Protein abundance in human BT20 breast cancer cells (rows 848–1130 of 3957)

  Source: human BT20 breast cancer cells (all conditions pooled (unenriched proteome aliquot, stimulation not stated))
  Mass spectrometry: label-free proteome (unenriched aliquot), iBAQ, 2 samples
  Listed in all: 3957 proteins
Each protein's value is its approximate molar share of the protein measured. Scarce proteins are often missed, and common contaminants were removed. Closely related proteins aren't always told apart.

  CLIC4 — 0.018%
  PUF60 — 0.018%
  VAMP8 — 0.018%
  TMEM109 — 0.018%
  EIF3A — 0.018%
  EIF4G2 — 0.018%
  RPA3 — 0.018%
  TCEA1 — 0.018%
  SF3B6 — 0.018%
  UQCR10 — 0.018%
  SNX12 — 0.018%
  STT3A — 0.018%
  TPMT — 0.018%
  PSMC4 — 0.018%
  MPDU1 — 0.018%
  TXNDC12 — 0.018%
  GPS1 — 0.017%
  KPNA6 — 0.017%
  TSNAX — 0.017%
  DCPS — 0.017%
  VBP1 — 0.017%
  CYC1 — 0.017%
  NIF3L1 — 0.017%
  UGGT1 — 0.017%
  TMEM263 — 0.017%
  DNAJB1 — 0.017%
  EPS8L2 — 0.017%
  RBM8A — 0.017%
  APMAP — 0.017%
  MTCH2 — 0.017%
  DLAT — 0.017%
  TRIM16 — 0.017%
  MVP — 0.017%
  HDLBP — 0.017%
  COPS6 — 0.017%
  MLEC — 0.017%
  SNX9 — 0.017%
  DDAH1 — 0.017%
  BPNT1 — 0.017%
  BTF3L4 — 0.017%
  UBXN4 — 0.017%
  NDUFB1 — 0.017%
  ARL8B — 0.017%
  PFKP — 0.017%
  ILF3 — 0.017%
  HARS1 — 0.017%
  ITGAV — 0.017%
  PAK2 — 0.017%
  GNPDA1 — 0.017%
  CYB5A — 0.017%
  EIF3L — 0.017%
  SEC11A — 0.016%
  PAXX — 0.016%
  CSNK2A2 — 0.016%
  DNAJA1 — 0.016%
  TMEM165 — 0.016%
  ADK — 0.016%
  CTTN — 0.016%
  HTATIP2 — 0.016%
  NUDC — 0.016%
  ABCE1 — 0.016%
  RABAC1 — 0.016%
  SLC25A10 — 0.016%
  DYNC1LI2 — 0.016%
  SAE1 — 0.016%
  MAL2 — 0.016%
  NANS — 0.016%
  PTPN1 — 0.016%
  HSDL2 — 0.016%
  RBM39 — 0.016%
  SEPTIN9 — 0.016%
  AP2B1 — 0.016%
  LANCL2 — 0.016%
  TXN2 — 0.016%
  NIT2 — 0.016%
  RPL29 — 0.016%
  RCC2 — 0.016%
  LMAN1 — 0.016%
  MRPS25 — 0.016%
  ACO2 — 0.016%
  TMPO — 0.016%
  TACSTD2 — 0.016%
  GABARAPL2 — 0.016%
  ESYT2 — 0.016%
  UPF1 — 0.016%
  SPCS2 — 0.016%
  TOMM34 — 0.016%
  EGFR — 0.016%
  TMOD3 — 0.016%
  EIF3I — 0.016%
  NRAS — 0.016%
  PIR — 0.016%
  NDUFB10 — 0.016%
  PAFAH1B1 — 0.015%
  CDH1 — 0.015%
  AP1M2 — 0.015%
  MCM2 — 0.015%
  SCPEP1 — 0.015%
  DRG1 — 0.015%
  NDUFS3 — 0.015%
  TOMM7 — 0.015%
  PPT1 — 0.015%
  FARSB — 0.015%
  SARNP — 0.015%
  CUL2 — 0.015%
  DBNL — 0.015%
  TMX1 — 0.015%
  UBA3 — 0.015%
  IMPDH2 — 0.015%
  TMED2 — 0.015%
  HEBP2 — 0.015%
  POGLUT3 — 0.015%
  SNX1 — 0.015%
  DDX19A — 0.015%
  MRPL47 — 0.015%
  SPTAN1 — 0.015%
  ACSL1 — 0.015%
  ACTL6A — 0.015%
  CLNS1A — 0.015%
  ALAD — 0.015%
  KPNA2 — 0.015%
  CSNK2A1/CSNK2A3 — 0.015%
  MCM5 — 0.015%
  SLC2A1 — 0.015%
  SEPTIN6 — 0.015%
  AHNAK — 0.015%
  GCA — 0.015%
  LDHB — 0.015%
  PC — 0.015%
  PPCS — 0.015%
  RANGAP1 — 0.015%
  PSMD1 — 0.014%
  GON7 — 0.014%
  ITGB6 — 0.014%
  MYCBP — 0.014%
  PYCR1 — 0.014%
  CSNK2B — 0.014%
  GOLT1B — 0.014%
  GTF2I — 0.014%
  DDX1 — 0.014%
  PMM2 — 0.014%
  IFT25 — 0.014%
  ZMPSTE24 — 0.014%
  ACAA2 — 0.014%
  SEPTIN11 — 0.014%
  H1-0 — 0.014%
  VTA1 — 0.014%
  GCN1 — 0.014%
  GRPEL1 — 0.014%
  LONP1 — 0.014%
  EIF4E — 0.014%
  ENAH — 0.014%
  UBE2V1 — 0.014%
  LCN2 — 0.014%
  SPR — 0.014%
  FUBP1 — 0.014%
  PRKCD — 0.014%
  BAG6 — 0.014%
  LSM1 — 0.014%
  PPM1G — 0.014%
  NCLN — 0.014%
  NDUFB4 — 0.014%
  KEAP1 — 0.014%
  TRMT112 — 0.014%
  RALB — 0.014%
  ACOT7 — 0.014%
  ECI2 — 0.014%
  RER1 — 0.014%
  COMMD3 — 0.014%
  LETM1 — 0.014%
  RHOA — 0.014%
  SPCS3 — 0.014%
  MAT2B — 0.014%
  PGM2 — 0.014%
  DUT — 0.014%
  SIGMAR1 — 0.013%
  B4GALT1 — 0.013%
  HNRNPDL — 0.013%
  GALE — 0.013%
  LSM3 — 0.013%
  ENOPH1 — 0.013%
  TLN1 — 0.013%
  ALDH16A1 — 0.013%
  PSMB9 — 0.013%
  NDUFB8 — 0.013%
  PSMF1 — 0.013%
  OCIAD1 — 0.013%
  DNAJC8 — 0.013%
  ADRM1 — 0.013%
  ANP32E — 0.013%
  API5 — 0.013%
  CPSF6 — 0.013%
  SF1 — 0.013%
  DCUN1D1 — 0.013%
  PRKACA/PRKACB — 0.013%
  EIF3E — 0.013%
  ABHD10 — 0.013%
  HEXA — 0.013%
  AGK — 0.013%
  ARF6 — 0.013%
  DNM2 — 0.013%
  GATD3 — 0.013%
  SF3A3 — 0.013%
  NMT1 — 0.013%
  DPP3 — 0.013%
  GNPNAT1 — 0.013%
  RBX1 — 0.013%
  HEXB — 0.013%
  REEP6 — 0.013%
  DYNC1I2 — 0.013%
  SNRPA1 — 0.013%
  DERL1 — 0.013%
  MAP2K1 — 0.013%
  PTGES2 — 0.013%
  DCXR — 0.013%
  DNPEP — 0.013%
  MRPS34 — 0.013%
  ESYT1 — 0.013%
  STAM — 0.013%
  SACM1L — 0.013%
  ATP6V1E1 — 0.013%
  GDI1 — 0.012%
  ATP2A2 — 0.012%
  PABPC4 — 0.012%
  EFHD2 — 0.012%
  SYAP1 — 0.012%
  CNP — 0.012%
  BSG — 0.012%
  CHP1 — 0.012%
  MSI2 — 0.012%
  NDUFA8 — 0.012%
  TTLL12 — 0.012%
  CBS — 0.012%
  PSMG1 — 0.012%
  CD2AP — 0.012%
  AGR2 — 0.012%
  CALD1 — 0.012%
  TOMM70 — 0.012%
  GLUD1/GLUD2 — 0.012%
  GLRX3 — 0.012%
  CD59 — 0.012%
  CAB39 — 0.012%
  SF3B5 — 0.012%
  PIN1 — 0.012%
  SLC31A1 — 0.012%
  CAMK2G — 0.012%
  NOMO2/NOMO3/NOMO1 — 0.012%
  ABHD11 — 0.012%
  UBE2K — 0.012%
  WDR77 — 0.012%
  SELENOI — 0.012%
  EMD — 0.012%
  NUCB2 — 0.012%
  UBE2L6 — 0.012%
  PCK2 — 0.012%
  AK3 — 0.012%
  EPPK1 — 0.012%
  CPNE3 — 0.012%
  MOGS — 0.012%
  TRIM25 — 0.012%
  MPC2 — 0.012%
  CHMP1A — 0.012%
  SKIC8 — 0.012%
  RSU1 — 0.012%
  TBL1XR1 — 0.012%
  BZW2 — 0.012%
  SEC63 — 0.012%
  CD47 — 0.012%
  IPO5 — 0.012%
  ABHD14B — 0.012%
  CCDC6 — 0.012%
  CLTB — 0.012%
  NUDT1 — 0.012%
  SNCG — 0.012%
  EIF3G — 0.012%
  VPS4B — 0.012%
  AHCYL1 — 0.011%
  CTNND1 — 0.011%
  STAU1 — 0.011%
  TWF2 — 0.011%
  XPO7 — 0.011%
  FAM3C — 0.011%
  FAF2 — 0.011%